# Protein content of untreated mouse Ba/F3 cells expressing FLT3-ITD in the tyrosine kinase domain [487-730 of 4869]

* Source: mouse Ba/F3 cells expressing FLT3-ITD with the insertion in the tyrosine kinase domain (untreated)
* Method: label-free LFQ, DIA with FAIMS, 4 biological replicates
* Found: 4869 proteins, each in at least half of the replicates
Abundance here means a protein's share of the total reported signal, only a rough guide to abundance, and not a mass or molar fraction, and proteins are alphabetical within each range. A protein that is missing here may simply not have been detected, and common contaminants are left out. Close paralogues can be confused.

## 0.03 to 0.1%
* Acot7 – Cytosolic acyl coenzyme A thioester hydrolase
* Ak4 – Adenylate kinase 4, mitochondrial
* Anxa6 – Annexin
* Ap1b1 – AP-1 complex subunit beta-1
* Arcn1 – Coatomer subunit delta
* Arhgdib – Rho GDP-dissociation inhibitor 2
* Arpc5 – Actin-related protein 2/3 complex subunit 5
* Atp2a2 – Sarcoplasmic/endoplasmic reticulum calcium ATPase 2
* Atxn10 – Ataxin-10
* Bola2 – BolA-like protein 2
* Bop1 – Ribosome biogenesis protein BOP1
* Bsg – Basigin
* Calu – Calumenin
* Capn1 – Calpain-1 catalytic subunit
* Caprin1 – Caprin-1
* Cdc42 – Cell division control protein 42 homolog
* Cdc5l – Cell division cycle 5-like protein
* Cdk1 – Cyclin-dependent kinase 1
* Ces2g – Carboxylic ester hydrolase
* Clic4 – Chloride intracellular channel protein 4
* Cnbp – CCHC-type zinc finger nucleic acid binding protein
* Cope – Coatomer subunit epsilon
* Copg1 – Coatomer subunit gamma-1
* Cox6b1 – Cytochrome c oxidase subunit 6B1
* Cs – Citrate synthase, mitochondrial
* Ctps1 – CTP synthase 1
* Ddost – Dolichyl-diphosphooligosaccharide--protein glycosyltransferase 48 kDa subunit
* Ddx18 – ATP-dependent RNA helicase DDX18
* Ddx46 – Probable ATP-dependent RNA helicase DDX46
* Ddx6 – Probable ATP-dependent RNA helicase DDX6
* Dpysl2 – Dihydropyrimidinase-related protein 2
* Eif1 – Eukaryotic translation initiation factor 1
* Eif2s2 – Eukaryotic translation initiation factor 2 subunit 2
* Eif3d – Eukaryotic translation initiation factor 3 subunit D
* Eif4g2 – Eukaryotic translation initiation factor 4 gamma 2
* Epx – Eosinophil peroxidase
* Ezr – Ezrin
* Fam162a – Protein FAM162A
* Fen1 – Flap endonuclease 1
* Fus – RNA-binding protein FUS
* Gls – Glutaminase kidney isoform, mitochondrial
* Gpd2 – Glycerol-3-phosphate dehydrogenase, mitochondrial
* Gsr – Glutathione reductase, mitochondrial
* Gtpbp4 – GTP-binding protein 4
* Gusb – Beta-glucuronidase
* Hmgn2 – Non-histone chromosomal protein HMG-17
* Hnrnph1 – Heterogeneous nuclear ribonucleoprotein H
* Hnrnpr – Heterogeneous nuclear ribonucleoprotein Q
* Huwe1 – E3 ubiquitin-protein ligase HUWE1
* Idh3b – Isocitrate dehydrogenase
* Idi1 – Isopentenyl-diphosphate Delta-isomerase 1
* Isyna1 – Inositol-3-phosphate synthase 1
* Itgb1 – Integrin beta-1
* Lap3 – Cytosol aminopeptidase
* Lmna – Prelamin-A/C
* Man2b1 – Lysosomal alpha-mannosidase
* Mdn1 – Midasin
* Nampt – Nicotinamide phosphoribosyltransferase
* Nars1 – Asparagine--tRNA ligase, cytoplasmic
* Nop2 – 28S rRNA (cytosine-C(5))-methyltransferase
* Npepps – Puromycin-sensitive aminopeptidase
* Npm1 – Nucleophosmin
* Nucb1 – Nucleobindin-1
* Numa1 – Nuclear mitotic apparatus protein 1
* Nup155 – Nuclear pore complex protein Nup155
* Nup205 – Nucleoporin 205
* P4ha1 – Prolyl 4-hydroxylase subunit alpha-1
* Pabpc4 – Polyadenylate-binding protein
* Pak2 – Serine/threonine-protein kinase PAK 2
* Parp1 – Poly [ADP-ribose] polymerase 1
* Pc – Pyruvate carboxylase, mitochondrial
* Pcbp2 – Poly(rC)-binding protein 2
* Pck2 – Phosphoenolpyruvate carboxykinase [GTP], mitochondrial
* Pitrm1 – Presequence protease, mitochondrial
* Plcg2 – 1-phosphatidylinositol 4,5-bisphosphate phosphodiesterase gamma-2
* Por – NADPH--cytochrome P450 reductase
* Ppp6r3 – Serine/threonine-protein phosphatase 6 regulatory subunit 3
* Prkcsh – Glucosidase 2 subunit beta
* Prps2 – Ribose-phosphate pyrophosphokinase 2
* Prrc2c – Protein PRRC2C
* Psma2 – Proteasome subunit alpha type-2
* Psma3 – Proteasome subunit alpha type-3
* Psma4 – Proteasome subunit alpha type-4
* Psmb2 – Proteasome subunit beta type-2
* Psmb4 – Proteasome subunit beta type-4
* Psmc5 – 26S proteasome regulatory subunit 8
* Psmd13 – 26S proteasome non-ATPase regulatory subunit 13
* Psmd3 – 26S proteasome non-ATPase regulatory subunit 3
* Psmd6 – 26S proteasome non-ATPase regulatory subunit 6
* Psme3 – Proteasome activator complex subunit 3
* Pum3 – Pumilio homolog 3
* Rab1a – Ras-related protein Rab-1A
* Rab7a – Ras-related protein Rab-7a
* Rad23b – UV excision repair protein RAD23 homolog B
* Rap1b – Ras-related protein Rap-1b
* Rbm39 – RNA-binding protein 39
* Rbmxl1 – RNA binding motif protein, X-linked-like-1
* Rpe – Ribulose-phosphate 3-epimerase
* Rpl32 – Large ribosomal subunit protein eL32
* Rps6ka3 – Ribosomal protein S6 kinase alpha-3
* Rrbp1 – Ribosome-binding protein 1
* Rrm1 – Ribonucleoside-diphosphate reductase large subunit
* Rrp12 – RRP12-like protein
* Rsl1d1 – Ribosomal L1 domain-containing protein 1
* RTRAF – RNA transcription, translation and transport factor protein
* Sae1 – SUMO-activating enzyme subunit 1
* Sept2
* Septin1 – Septin-1
* Septin11 – Septin-11
* Septin9 – Septin-9
* Sf3a3 – Splicing factor 3A subunit 3
* Slc25a4 – ADP/ATP translocase 1
* Slk – STE20-like serine/threonine-protein kinase
* Smc2 – Structural maintenance of chromosomes protein 2
* Smc4 – Structural maintenance of chromosomes protein 4
* Smchd1 – Structural maintenance of chromosomes flexible hinge domain-containing protein 1
* Smu1 – WD40 repeat-containing protein SMU1
* Snrpd3 – Small nuclear ribonucleoprotein Sm D3
* Snu13 – NHP2-like protein 1
* Ssrp1 – FACT complex subunit SSRP1
* Supt16h – FACT complex subunit SPT16
* Tars1 – Threonine--tRNA ligase 1, cytoplasmic
* Tgm2 – Protein-glutamine gamma-glutamyltransferase 2
* Thrap3 – Thyroid hormone receptor-associated protein 3
* Tmpo – Lamina-associated polypeptide 2, isoforms alpha/zeta
* Tomm70 – Mitochondrial import receptor subunit TOM70
* Tpr – Nucleoprotein TPR
* Txnl1 – Thioredoxin-like protein 1
* U2af2 – Splicing factor U2AF 65 kDa subunit
* Ubap2l – Ubiquitin-associated protein 2-like
* Ube2d3 – Ubiquitin-conjugating enzyme E2 D3
* Ube2l3 – Ubiquitin-conjugating enzyme E2 L3
* Uchl5 – Ubiquitin carboxyl-terminal hydrolase isozyme L5
* Usp5 – Ubiquitin carboxyl-terminal hydrolase 5
* Usp7 – Ubiquitin carboxyl-terminal hydrolase 7
* Vamp8 – Vesicle-associated membrane protein 8
* Vapa – Vesicle-associated membrane protein-associated protein A
* Vdac1 – Non-selective voltage-gated ion channel VDAC1
* Vdac2 – Non-selective voltage-gated ion channel VDAC2
* Vrk1 – Serine/threonine-protein kinase VRK1
* Yars1 – Tyrosine--tRNA ligase, cytoplasmic
* Ybx1 – Y-box-binding protein 1
* Ywhag – 14-3-3 protein gamma
* Ywhaq – 14-3-3 protein theta

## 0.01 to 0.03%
* Aacs – Acetoacetyl-CoA synthetase
* Abcf1 – ATP-binding cassette sub-family F member 1
* Acat2 – Acetyl-CoA acetyltransferase, cytosolic
* Actl6a – Actin-like protein 6A
* Adss1 – Adenylosuccinate synthetase isozyme 1
* Adss2 – Adenylosuccinate synthetase isozyme 2
* Ago2 – Protein argonaute-2
* Arhgef1 – Rho guanine nucleotide exchange factor 1
* Atp5pb – ATP synthase peripheral stalk subunit b, mitochondrial
* Atp6v1a – V-type proton ATPase catalytic subunit A
* Baz1b – Tyrosine-protein kinase BAZ1B
* Brix1 – Ribosome biogenesis protein BRX1 homolog
* Cab39 – Calcium-binding protein 39
* Capg – Macrophage-capping protein
* Cat – Catalase
* Cnot1 – CCR4-NOT transcription complex subunit 1
* Coro1b – Coronin-1B
* Cotl1 – Coactosin-like protein
* Cpne2 – Copine-2
* Ddx39a – ATP-dependent RNA helicase DDX39A
* Ddx42 – ATP-dependent RNA helicase DDX42
* Dpp3 – Dipeptidyl peptidase 3
* Efhd2 – EF-hand domain-containing protein D2
* Ehd1 – EH domain-containing protein 1
* Eif2a – Eukaryotic translation initiation factor 2A
* Eif3k – Eukaryotic translation initiation factor 3 subunit K
* Eif4a3 – Eukaryotic initiation factor 4A-III
* Eif6 – Eukaryotic translation initiation factor 6
* Elavl1 – ELAV-like protein 1
* Elmo1 – Engulfment and cell motility protein 1
* Exosc10 – Exosome complex component 10
* Fnbp1 – Formin-binding protein 1
* Fth1 – Ferritin heavy chain
* Gatd3 – Glutamine amidotransferase-like class 1 domain-containing protein 3, mitochondrial
* Glg1 – Golgi apparatus protein 1
* Grb2 – Growth factor receptor-bound protein 2
* H2ac20/Hist2h2aa1 – Histone H2A type 2-C
* Hcls1 – Hematopoietic lineage cell-specific protein
* Hmox2 – Heme oxygenase 2
* Itga4 – Integrin alpha-4
* Khdrbs1 – KH domain-containing, RNA-binding, signal transduction-associated protein 1
* Lamp2 – Lysosome-associated membrane glycoprotein 2
* Larp1 – La-related protein 1
* Manf – Mesencephalic astrocyte-derived neurotrophic factor
* Map2k1 – Dual specificity mitogen-activated protein kinase kinase 1
* Mbnl1 – Muscleblind-like protein 1
* Metap2 – Methionine aminopeptidase 2
* Msh2 – DNA mismatch repair protein Msh2
* Nans – N-acetylneuraminate-9-phosphate synthase
* Ndufs1 – NADH-ubiquinone oxidoreductase 75 kDa subunit, mitochondrial
* Nt5c2 – Cytosolic purine 5'-nucleotidase
* Nudc – Nuclear migration protein nudC
* Nup93 – Nuclear pore complex protein Nup93
* Ogt – UDP-N-acetylglucosamine--peptide N-acetylglucosaminyltransferase 110 kDa subunit
* Pafah1b2 – Platelet-activating factor acetylhydrolase IB subunit alpha2
* Ppat – Amidophosphoribosyltransferase
* Ppp2ca – Serine/threonine-protein phosphatase 2A catalytic subunit alpha isoform
* Ppp2r2a – Serine/threonine-protein phosphatase 2A 55 kDa regulatory subunit B alpha isoform
* Ppp3ca – Protein phosphatase 3 catalytic subunit alpha
* Prkar2b – cAMP-dependent protein kinase type II-beta regulatory subunit
* Psma6 – Proteasome subunit alpha type-6
* Psmd12 – 26S proteasome non-ATPase regulatory subunit 12
* Psmd8 – 26S proteasome non-ATPase regulatory subunit 8
* Ptpa – Serine/threonine-protein phosphatase 2A activator
* Ptpn6 – Tyrosine-protein phosphatase non-receptor type 6
* Qars1 – Glutamine--tRNA ligase
* Rab11b – Ras-related protein Rab-11B
* Rab6a – Ras-related protein Rab-6A
* Raly – RNA-binding protein Raly
* Rangap1 – Ran GTPase-activating protein 1
* Raver1 – Ribonucleoprotein PTB-binding 1
* Rbm25 – RNA-binding protein 25
* Rdx – Radixin
* S100a4 – Protein S100-A4
* Samhd1 – Deoxynucleoside triphosphate triphosphohydrolase SAMHD1
* Sec61a1 – Protein transport protein Sec61 subunit alpha isoform 1
* Sfxn1 – Sideroflexin-1
* Shmt1 – Serine hydroxymethyltransferase
* Slc25a12 – Electrogenic aspartate/glutamate antiporter SLC25A12, mitochondrial
* Sms – Spermine synthase
* Snrpd2 – Small nuclear ribonucleoprotein Sm D2
* Snrpg – Small nuclear ribonucleoprotein G
* Snrpn/Snrpb – Small nuclear ribonucleoprotein-associated protein N
* Srp54 – Signal recognition particle subunit SRP54
* Stt3a – Dolichyl-diphosphooligosaccharide--protein glycosyltransferase subunit STT3A
* Tardbp – TAR DNA-binding protein 43
* Tcerg1 – Transcription elongation regulator 1
* Tm9sf3 – Transmembrane 9 superfamily member 3
* Tnpo3 – Transportin-3
* Tpd52l2 – Tumor protein D54
* Trip12 – E3 ubiquitin-protein ligase TRIP12
* Ttll12 – Tubulin--tyrosine ligase-like protein 12
* Tuba8 – Tubulin alpha-8 chain
* Tubb2b/Tubb2a – Tubulin beta-2B chain
* Ubr4 – E3 ubiquitin-protein ligase UBR4
* Uchl3 – Ubiquitin carboxyl-terminal hydrolase isozyme L3
* Usp14 – Ubiquitin carboxyl-terminal hydrolase 14
* Vps29 – Vacuolar protein sorting-associated protein 29
* Wars1 – Tryptophan--tRNA ligase, cytoplasmic
* Xrn2 – 5'-3' exoribonuclease 2